CL 76:3

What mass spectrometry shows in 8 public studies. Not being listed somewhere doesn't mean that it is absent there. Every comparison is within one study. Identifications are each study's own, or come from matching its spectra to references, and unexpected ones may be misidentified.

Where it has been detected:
  kidney (Mus musculus)	2 studies
  sciatic nerve (Mus musculus)	2 studies
  blood plasma (Homo sapiens)	1 study
  BT-549 cells (Homo sapiens)	1 study
  A375 cells (Homo sapiens)	1 study
  RCC4 cells (Homo sapiens)	1 study
  blood plasma (Mus musculus)	1 study
  retina (Mus musculus)	1 study

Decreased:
  ACSL1 siRNA vs non-targeting siRNA, both with vehicle [human BT-549 breast cancer cells]: 3.7x (n=3)
  10 days after rotator cuff tear vs before tear [left supraspinatus muscle of rats]: 2.2x (n=5)